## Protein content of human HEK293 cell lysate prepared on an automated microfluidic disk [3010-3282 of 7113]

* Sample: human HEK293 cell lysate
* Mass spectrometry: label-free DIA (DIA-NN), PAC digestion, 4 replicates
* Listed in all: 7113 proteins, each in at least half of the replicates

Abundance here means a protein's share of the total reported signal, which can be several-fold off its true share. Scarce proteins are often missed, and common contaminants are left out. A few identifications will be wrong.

* Destrin (DSTN) [P60981]	35 ppm
* Nuclear envelope integral membrane protein 1 (NEMP1) [O14524]	35 ppm
* Arfaptin-1 (ARFIP1) [P53367]	35 ppm
* Sperm-associated antigen 7 (SPAG7) [O75391]	35 ppm
* E3 ubiquitin-protein ligase UBR5 (UBR5) [O95071]	35 ppm
* Stearoyl-CoA desaturase (SCD) [O00767]	35 ppm
* Bromodomain-containing protein 1 (BRD1) [O95696]	35 ppm
* Arsenite methyltransferase (AS3MT) [Q9HBK9]	35 ppm
* Huntingtin-interacting protein 1-related protein (HIP1R) [O75146]	35 ppm
* Acyl-CoA-binding domain-containing protein 6 (ACBD6) [Q9BR61]	35 ppm
* Serine/threonine-protein phosphatase 4 regulatory subunit 2 (PPP4R2) [Q9NY27]	35 ppm
* Procathepsin L (CTSL) [P07711]	35 ppm
* MOB-like protein phocein (MOB4) [Q9Y3A3]	35 ppm
* Phospholipase A-2-activating protein (PLAA) [Q9Y263]	35 ppm
* Transmembrane protein 33 (TMEM33) [P57088]	35 ppm
* A-kinase anchor protein 1, mitochondrial (AKAP1) [Q92667]	35 ppm
* Very-long-chain (3R)-3-hydroxyacyl-CoA dehydratase 2 (HACD2) [Q6Y1H2]	35 ppm
* DNA-3-methyladenine glycosylase (MPG) [P29372]	35 ppm
* Protein CUSTOS (CUSTOS) [Q96C57]	35 ppm
* Prolyl 3-hydroxylase 1 (P3H1) [Q32P28]	35 ppm
* 1-phosphatidylinositol 4,5-bisphosphate phosphodiesterase beta-3 (PLCB3) [Q01970]	35 ppm
* Tudor-interacting repair regulator protein (NUDT16L1) [Q9BRJ7]	35 ppm
* Ras-related protein Rab-21 (RAB21) [Q9UL25]	35 ppm
* HAUS augmin-like complex subunit 6 (HAUS6) [Q7Z4H7]	35 ppm
* Regulation of nuclear pre-mRNA domain-containing protein 2 (RPRD2) [Q5VT52]	35 ppm
* Histone-lysine N-methyltransferase EHMT1 (EHMT1) [Q9H9B1]	35 ppm
* Translation initiation factor eIF2B subunit beta (EIF2B2) [P49770]	35 ppm
* U3 small nucleolar RNA-associated protein NOL7 (NOL7) [Q9UMY1]	35 ppm
* Constitutive coactivator of peroxisome proliferator-activated receptor gamma (FAM120B) [Q96EK7]	35 ppm
* Splicing factor, suppressor of white-apricot homolog (SFSWAP) [Q12872]	35 ppm
* DnaJ homolog subfamily B member 6 (DNAJB6) [O75190]	35 ppm
* U3 small nucleolar RNA-associated protein 15 homolog (UTP15) [Q8TED0]	35 ppm
* Guanine nucleotide-binding protein subunit beta-like protein 1 (GNB1L) [Q9BYB4]	35 ppm
* M-phase phosphoprotein 6 (MPHOSPH6) [Q99547]	35 ppm
* Interferon-induced, double-stranded RNA-activated protein kinase (EIF2AK2) [P19525]	35 ppm
* Large ribosomal subunit protein uL10m (MRPL10) [Q7Z7H8]	35 ppm
* N(6)-adenosine-methyltransferase non-catalytic subunit METTL14 (METTL14) [Q9HCE5]	35 ppm
* Glutamyl-tRNA(Gln) amidotransferase subunit C, mitochondrial (GATC) [O43716]	35 ppm
* Beta-adducin (ADD2) [P35612]	35 ppm
* Cullin-3 (CUL3) [Q13618]	35 ppm
* Heat shock-related 70 kDa protein 2 (HSPA2) [P54652]	35 ppm
* Serine/threonine-protein kinase VRK2 (VRK2) [Q86Y07]	35 ppm
* WD repeat-containing protein 74 (WDR74) [Q6RFH5]	35 ppm
* Protein KTI12 homolog (KTI12) [Q96EK9]	35 ppm
* Pre-mRNA-splicing factor 38B (PRPF38B) [Q5VTL8]	35 ppm
* Oxysterol-binding protein-related protein 6 (OSBPL6) [Q9BZF3]	35 ppm
* Signal transducing adapter molecule 2 (STAM2) [O75886]	35 ppm
* 3-ketoacyl-CoA thiolase, peroxisomal (ACAA1) [P09110]	35 ppm
* Uncharacterized protein C19orf47 (C19orf47) [Q8N9M1]	35 ppm
* Mitotic-spindle organizing protein 2B (MZT2B) [Q6NZ67]	34 ppm
* Coiled-coil domain-containing protein 117 (CCDC117) [Q8IWD4]	34 ppm
* Syntaxin-6 (STX6) [O43752]	34 ppm
* Golgi SNAP receptor complex member 1 (GOSR1) [O95249]	34 ppm
* Ribonuclease P protein subunit p38 (RPP38) [P78345]	34 ppm
* E3 ubiquitin-protein ligase Praja-1 (PJA1) [Q8NG27]	34 ppm
* Cation-dependent mannose-6-phosphate receptor (M6PR) [P20645]	34 ppm
* Large ribosomal subunit protein uL14m (MRPL14) [Q6P1L8]	34 ppm
* Microtubule-associated protein tau (MAPT) [P10636]	34 ppm
* Glycerol-3-phosphate dehydrogenase, mitochondrial (GPD2) [P43304]	34 ppm
* Large ribosomal subunit protein uL30m (MRPL30) [Q8TCC3]	34 ppm
* Transcription initiation factor TFIID subunit 9 (TAF9) [Q16594]	34 ppm
* RCC1-like G exchanging factor-like protein (RCC1L) [Q96I51]	34 ppm
* Queuine tRNA-ribosyltransferase catalytic subunit 1 (QTRT1) [Q9BXR0]	34 ppm
* Ubiquitin carboxyl-terminal hydrolase 15 (USP15) [Q9Y4E8]	34 ppm
* Protein transport protein Sec61 subunit gamma (SEC61G) [P60059]	34 ppm
* GPALPP motifs-containing protein 1 (GPALPP1) [Q8IXQ4]	34 ppm
* Chitobiosyldiphosphodolichol beta-mannosyltransferase (ALG1) [Q9BT22]	34 ppm
* Methionine aminopeptidase 2 (METAP2) [P50579]	34 ppm
* Lysine-specific demethylase 3B (KDM3B) [Q7LBC6]	34 ppm
* Plastin-1 (PLS1) [Q14651]	34 ppm
* GPN-loop GTPase 1 (GPN1) [Q9HCN4]	34 ppm
* Cell surface glycoprotein MUC18 (MCAM) [P43121]	34 ppm
* Nucleoporin SEH1 (SEH1L) [Q96EE3]	34 ppm
* CWF19-like protein 1 (CWF19L1) [Q69YN2]	34 ppm
* Rho GTPase-activating protein 1 (ARHGAP1) [Q07960]	34 ppm
* Mitochondrial inner membrane m-AAA protease component paraplegin (SPG7) [Q9UQ90]	34 ppm
* Ceramide synthase 2 (CERS2) [Q96G23]	34 ppm
* Structural maintenance of chromosomes flexible hinge domain-containing protein 1 (SMCHD1) [A6NHR9]	34 ppm
* LYR motif-containing protein 2 (LYRM2) [Q9NU23]	34 ppm
* Centromere protein V (CENPV) [Q7Z7K6]	34 ppm
* Adenosine 3'-phospho 5'-phosphosulfate transporter 1 (SLC35B2) [Q8TB61]	34 ppm
* Tyrosine-protein phosphatase non-receptor type 13 (PTPN13) [Q12923]	34 ppm
* Chromatin assembly factor 1 subunit A (CHAF1A) [Q13111]	34 ppm
* Testis-expressed protein 10 (TEX10) [Q9NXF1]	34 ppm
* Retinol dehydrogenase 13 (RDH13) [Q8NBN7]	34 ppm
* Queuine tRNA-ribosyltransferase accessory subunit 2 (QTRT2) [Q9H974]	34 ppm
* Forkhead box protein C1 (FOXC1) [Q12948]	34 ppm
* Neugrin (NGRN) [Q9NPE2]	34 ppm
* Iron-sulfur cluster assembly enzyme ISCU (ISCU) [Q9H1K1]	34 ppm
* Protein kinase C alpha type (PRKCA) [P17252]	34 ppm
* Retrotransposon Gag-like protein 8C (RTL8C) [A6ZKI3]	34 ppm
* Protein transport protein Sec24A (SEC24A) [O95486]	34 ppm
* Cingulin (CGN) [Q9P2M7]	34 ppm
* Pre-mRNA-splicing factor ISY1 homolog (ISY1) [Q9ULR0]	34 ppm
* Heat shock factor-binding protein 1 (HSBP1) [O75506]	34 ppm
* Protein FAM114A2 (FAM114A2) [Q9NRY5]	34 ppm
* Replication factor C subunit 1 (RFC1) [P35251]	34 ppm
* DNA-directed RNA polymerase III subunit RPC3 (POLR3C) [Q9BUI4]	34 ppm
* Unhealthy ribosome biogenesis protein 2 homolog (URB2) [Q14146]	34 ppm
* Transmembrane protein 41A (TMEM41A) [Q96HV5]	34 ppm
* Pleckstrin homology domain-containing family F member 2 (PLEKHF2) [Q9H8W4]	34 ppm
* Serine/threonine-protein kinase Chk2 (CHEK2) [O96017]	34 ppm
* Soluble lamin-associated protein of 75 kDa (FAM169A) [Q9Y6X4]	34 ppm
* Death-inducer obliterator 1 (DIDO1) [Q9BTC0]	34 ppm
* BolA-like protein 1 (BOLA1) [Q9Y3E2]	34 ppm
* Cullin-5 (CUL5) [Q93034]	34 ppm
* Probable ribosome biogenesis protein RLP24 (RSL24D1) [Q9UHA3]	34 ppm
* Major centromere autoantigen B (CENPB) [P07199]	34 ppm
* Ankyrin repeat and LEM domain-containing protein 2 (ANKLE2) [Q86XL3]	34 ppm
* Reactive oxygen species modulator 1 (ROMO1) [P60602]	33 ppm
* Nuclear transcription factor Y subunit beta (NFYB) [P25208]	33 ppm
* mRNA cap guanine-N(7) methyltransferase (RNMT) [O43148]	33 ppm
* Dolichyl-phosphate beta-glucosyltransferase (ALG5) [Q9Y673]	33 ppm
* Transmembrane 9 superfamily member 2 (TM9SF2) [Q99805]	33 ppm
* Mitochondrial Rho GTPase 2 (RHOT2) [Q8IXI1]	33 ppm
* Neuroplastin (NPTN) [Q9Y639]	33 ppm
* tRNA (guanine(27)-N(2))-dimethyltransferase (TRMT1L) [Q7Z2T5]	33 ppm
* RAB11-binding protein RELCH (RELCH) [Q9P260]	33 ppm
* V-type proton ATPase subunit S1 (ATP6AP1) [Q15904]	33 ppm
* Biorientation of chromosomes in cell division protein 1-like 1 (BOD1L1) [Q8NFC6]	33 ppm
* SNARE-associated protein Snapin (SNAPIN) [O95295]	33 ppm
* Zinc finger C2HC domain-containing protein 1A (ZC2HC1A) [Q96GY0]	33 ppm
* Protein AATF (AATF) [Q9NY61]	33 ppm
* Protein argonaute-3 (AGO3) [Q9H9G7]	33 ppm
* EKC/KEOPS complex subunit GON7 (GON7) [Q9BXV9]	33 ppm
* SH3 and PX domain-containing protein 2B (SH3PXD2B) [A1X283]	33 ppm
* Transcription initiation factor TFIID subunit 10 (TAF10) [Q12962]	33 ppm
* Ubiquitin thioesterase otulin (OTULIN) [Q96BN8]	33 ppm
* FH1/FH2 domain-containing protein 1 (FHOD1) [Q9Y613]	33 ppm
* SWI/SNF-related matrix-associated actin-dependent regulator of chromatin subfamily D member 1 (SMARCD1) [Q96GM5]	33 ppm
* Golgi-resident adenosine 3',5'-bisphosphate 3'-phosphatase (BPNT2) [Q9NX62]	33 ppm
* Nuclear nucleic acid-binding protein C1D (C1D) [Q13901]	33 ppm
* Nibrin (NBN) [O60934]	33 ppm
* Transcriptional repressor NF-X1 (NFX1) [Q12986]	33 ppm
* Protein DPCD (DPCD) [Q9BVM2]	33 ppm
* AP2-associated protein kinase 1 (AAK1) [Q2M2I8]	33 ppm
* Spermatid perinuclear RNA-binding protein (STRBP) [Q96SI9]	33 ppm
* Activating signal cointegrator 1 complex subunit 3 (ASCC3) [Q8N3C0]	33 ppm
* Armadillo repeat-containing X-linked protein 3 (ARMCX3) [Q9UH62]	33 ppm
* General transcription factor 3C polypeptide 4 (GTF3C4) [Q9UKN8]	33 ppm
* Dystrobrevin alpha (DTNA) [Q9Y4J8]	33 ppm
* Zinc finger protein 362 (ZNF362) [Q5T0B9]	33 ppm
* Rootletin (CROCC) [Q5TZA2]	33 ppm
* Myc box-dependent-interacting protein 1 (BIN1) [O00499]	33 ppm
* Adenylate kinase isoenzyme 6 (AK6) [Q9Y3D8]	33 ppm
* MAX gene-associated protein (MGA) [Q8IWI9]	33 ppm
* Aurora kinase B (AURKB) [Q96GD4]	33 ppm
* RING finger protein 214 (RNF214) [Q8ND24]	33 ppm
* Eukaryotic translation initiation factor 2D (EIF2D) [P41214]	33 ppm
* NF-kappa-B inhibitor beta (NFKBIB) [Q15653]	33 ppm
* MAGUK p55 subfamily member 2 (MPP2) [Q14168]	33 ppm
* Replication termination factor 2 (RTF2) [Q9BY42]	33 ppm
* Ferrochelatase, mitochondrial (FECH) [P22830]	33 ppm
* COMM domain-containing protein 5 (COMMD5) [Q9GZQ3]	33 ppm
* Ubiquitin-like modifier-activating enzyme ATG7 (ATG7) [O95352]	33 ppm
* Ribonucleoprotein PTB-binding 2 (RAVER2) [Q9HCJ3]	33 ppm
* ATR-interacting protein (ATRIP) [Q8WXE1]	33 ppm
* Sodium-coupled neutral amino acid symporter 1 (SLC38A1) [Q9H2H9]	33 ppm
* Centromere protein H (CENPH) [Q9H3R5]	33 ppm
* Nucleoredoxin (NXN) [Q6DKJ4]	33 ppm
* Proton-transporting V-type ATPase complex assembly regulator TMEM9 (TMEM9) [Q9P0T7]	33 ppm
* Gelsolin (GSN) [P06396]	33 ppm
* General transcription factor IIE subunit 1 (GTF2E1) [P29083]	33 ppm
* Biogenesis of lysosome-related organelles complex 1 subunit 2 (BLOC1S2) [Q6QNY1]	33 ppm
* Zinc finger protein 579 (ZNF579) [Q8NAF0]	33 ppm
* Short/branched chain specific acyl-CoA dehydrogenase, mitochondrial (ACADSB) [P45954]	33 ppm
* Histone-lysine N-methyltransferase SETD2 (SETD2) [Q9BYW2]	33 ppm
* Thyroid receptor-interacting protein 11 (TRIP11) [Q15643]	33 ppm
* Protein ELYS (AHCTF1) [Q8WYP5]	33 ppm
* ATP synthase F(0) complex subunit k, mitochondrial (ATP5MK) [Q96IX5]	33 ppm
* Glomulin (GLMN) [Q92990]	33 ppm
* Translation initiation factor eIF2 assembly protein (CDC123) [O75794]	33 ppm
* Zinc finger MYM-type protein 2 (ZMYM2) [Q9UBW7]	33 ppm
* WD repeat-containing protein 5 (WDR5) [P61964]	33 ppm
* Tight junction protein 2 (TJP2) [Q9UDY2]	33 ppm
* Golgin subfamily A member 2 (GOLGA2) [Q08379]	33 ppm
* E3 ubiquitin-protein ligase Hakai (CBLL1) [Q75N03]	33 ppm
* Tetratricopeptide repeat protein 5 (TTC5) [Q8N0Z6]	33 ppm
* DNA-directed RNA polymerase, mitochondrial (POLRMT) [O00411]	33 ppm
* 6-phosphofructo-2-kinase/fructose-2,6-bisphosphatase 2 (PFKFB2) [O60825]	32 ppm
* Sorting nexin-17 (SNX17) [Q15036]	32 ppm
* Ribosomal biogenesis protein LAS1L (LAS1L) [Q9Y4W2]	32 ppm
* Polyadenylate-binding protein-interacting protein 2 (PAIP2) [Q9BPZ3]	32 ppm
* RNA binding motif protein, X-linked-like-1 (RBMXL1) [Q96E39]	32 ppm
* MAP7 domain-containing protein 3 (MAP7D3) [Q8IWC1]	32 ppm
* Ferritin light chain (FTL) [P02792]	32 ppm
* Migration and invasion enhancer 1 (MIEN1) [Q9BRT3]	32 ppm
* Transcriptional repressor CTCF (CTCF) [P49711]	32 ppm
* Zinc finger protein 280C (ZNF280C) [Q8ND82]	32 ppm
* Kanadaptin (SLC4A1AP) [Q9BWU0]	32 ppm
* Selenocysteine-specific elongation factor (EEFSEC) [P57772]	32 ppm
* Glutathione S-transferase 3, mitochondrial (MGST3) [O14880]	32 ppm
* Solute carrier family 38 member 10 (SLC38A10) [Q9HBR0]	32 ppm
* COMM domain-containing protein 2 (COMMD2) [Q86X83]	32 ppm
* Protein O-mannosyl-transferase 1 (POMT1) [Q9Y6A1]	32 ppm
* G patch domain-containing protein 11 (GPATCH11) [Q8N954]	32 ppm
* Zinc finger MYM-type protein 4 (ZMYM4) [Q5VZL5]	32 ppm
* RNA guanine-N7 methyltransferase-activating subunit-like protein (RAMACL) [A0A3B3IU46]	32 ppm
* Gem-associated protein 4 (GEMIN4) [P57678]	32 ppm
* Spindlin-1 (SPIN1) [Q9Y657]	32 ppm
* Ribonucleoside-diphosphate reductase subunit M2 B (RRM2B) [Q7LG56]	32 ppm
* Sorting nexin-30 (SNX30) [Q5VWJ9]	32 ppm
* General transcription factor 3C polypeptide 3 (GTF3C3) [Q9Y5Q9]	32 ppm
* DNA-directed RNA polymerases I, II, and III subunit RPABC5 (POLR2L) [P62875]	32 ppm
* SCY1-like protein 2 (SCYL2) [Q6P3W7]	32 ppm
* Neural cell adhesion molecule 1 (NCAM1) [P13591]	32 ppm
* Zinc finger homeobox protein 4 (ZFHX4) [Q86UP3]	32 ppm
* Peroxisomal acyl-coenzyme A oxidase 1 (ACOX1) [Q15067]	32 ppm
* A-kinase anchor protein 17A (AKAP17A) [Q02040]	32 ppm
* ARF GTPase-activating protein GIT1 (GIT1) [Q9Y2X7]	32 ppm
* Ribosome quality control complex subunit TCF25 (TCF25) [Q9BQ70]	32 ppm
* Endoplasmic reticulum-Golgi intermediate compartment protein 3 (ERGIC3) [Q9Y282]	32 ppm
* Cdc42 effector protein 1 (CDC42EP1) [Q00587]	32 ppm
* Autophagy-related protein 9A (ATG9A) [Q7Z3C6]	32 ppm
* Phosphorylase b kinase regulatory subunit beta (PHKB) [Q93100]	32 ppm
* Mannosyl-oligosaccharide 1,2-alpha-mannosidase IA (MAN1A1) [P33908]	32 ppm
* Actin-binding protein WASF1 (WASF1) [Q92558]	32 ppm
* Vitamin K-dependent gamma-carboxylase (GGCX) [P38435]	32 ppm
* DNA/RNA-binding protein KIN17 (KIN) [O60870]	32 ppm
* Immunoglobulin-like and fibronectin type III domain-containing protein 1 (IGFN1) [Q86VF2]	32 ppm
* Golgi to ER traffic protein 4 homolog (GET4) [Q7L5D6]	32 ppm
* Proteasome assembly chaperone 2 (PSMG2) [Q969U7]	32 ppm
* Lysosomal acid glucosylceramidase (GBA1) [P04062]	32 ppm
* Rab GTPase-binding effector protein 2 (RABEP2) [Q9H5N1]	32 ppm
* Protein disulfide-isomerase TMX3 (TMX3) [Q96JJ7]	32 ppm
* Protein TMED8 (TMED8) [Q6PL24]	32 ppm
* UPF0461 protein C5orf24 (C5orf24) [Q7Z6I8]	32 ppm
* Serine/threonine-protein kinase Chk1 (CHEK1) [O14757]	32 ppm
* Golgi apparatus protein 1 (GLG1) [Q92896]	32 ppm
* Protein Niban 2 (NIBAN2) [Q96TA1]	32 ppm
* Interferon-related developmental regulator 1 (IFRD1) [O00458]	32 ppm
* Heat shock protein HSP 90-alpha A2 (HSP90AA2P) [Q14568]	32 ppm
* ADP-ribose pyrophosphatase, mitochondrial (NUDT9) [Q9BW91]	32 ppm
* Ras-related protein Rap-1A (RAP1A) [P62834]	32 ppm
* Spectrin beta chain, non-erythrocytic 2 (SPTBN2) [O15020]	32 ppm
* DDB1- and CUL4-associated factor 6 (DCAF6) [Q58WW2]	32 ppm
* Lysine-specific demethylase 5B (KDM5B) [Q9UGL1]	32 ppm
* Iron-sulfur clusters transporter ABCB7, mitochondrial (ABCB7) [O75027]	32 ppm
* Metal-response element-binding transcription factor 2 (MTF2) [Q9Y483]	32 ppm
* Heat shock factor protein 1 (HSF1) [Q00613]	32 ppm
* Guanine nucleotide-exchange factor SEC12 (PREB) [Q9HCU5]	31 ppm
* NEDD4-binding protein 1 (N4BP1) [O75113]	31 ppm
* Vacuolar protein sorting-associated protein 45 (VPS45) [Q9NRW7]	31 ppm
* DnaJ homolog subfamily C member 3 (DNAJC3) [Q13217]	31 ppm
* CCAAT/enhancer-binding protein zeta (CEBPZ) [Q03701]	31 ppm
* ATP synthase mitochondrial F1 complex assembly factor 2 (ATPAF2) [Q8N5M1]	31 ppm
* DnaJ homolog subfamily C member 17 (DNAJC17) [Q9NVM6]	31 ppm
* Nuclear receptor subfamily 2 group C member 2 (NR2C2) [P49116]	31 ppm
* Ribosome biogenesis protein NOP53 (NOP53) [Q9NZM5]	31 ppm
* ATP-dependent DNA/RNA helicase DHX36 (DHX36) [Q9H2U1]	31 ppm
* Isochorismatase domain-containing protein 2 (ISOC2) [Q96AB3]	31 ppm
* Metalloreductase STEAP3 (STEAP3) [Q658P3]	31 ppm
* Rho-related GTP-binding protein RhoG (RHOG) [P84095]	31 ppm
* Large ribosomal subunit protein mL63 (MRPL57) [Q9BQC6]	31 ppm
* E3 ubiquitin-protein ligase TRIP12 (TRIP12) [Q14669]	31 ppm
* Serine hydrolase BPHL (BPHL) [Q86WA6]	31 ppm
* Insulin receptor (INSR) [P06213]	31 ppm
* Lysosomal acid phosphatase (ACP2) [P11117]	31 ppm
* Transmembrane and ubiquitin-like domain-containing protein 1 (TMUB1) [Q9BVT8]	31 ppm
* Tubulin-specific chaperone C (TBCC) [Q15814]	31 ppm
* Tudor and KH domain-containing protein (TDRKH) [Q9Y2W6]	31 ppm
* Cell division cycle protein 16 homolog (CDC16) [Q13042]	31 ppm
* Striatin-3 (STRN3) [Q13033]	31 ppm
* N(4)-(beta-N-acetylglucosaminyl)-L-asparaginase (AGA) [P20933]	31 ppm
* TRIO and F-actin-binding protein (TRIOBP) [Q9H2D6]	31 ppm
* Malonate--CoA ligase ACSF3, mitochondrial (ACSF3) [Q4G176]	31 ppm
* Alpha-parvin (PARVA) [Q9NVD7]	31 ppm
* Very large A-kinase anchor protein (CRYBG3) [Q68DQ2]	31 ppm
* Complex I assembly factor TIMMDC1, mitochondrial (TIMMDC1) [Q9NPL8]	31 ppm
* Mediator of RNA polymerase II transcription subunit 16 (MED16) [Q9Y2X0]	31 ppm
* Cell adhesion molecule 1 (CADM1) [Q9BY67]	31 ppm
* tRNA (guanine-N(7)-)-methyltransferase (METTL1) [Q9UBP6]	31 ppm
* VPS35 endosomal protein-sorting factor-like (VPS35L) [Q7Z3J2]	31 ppm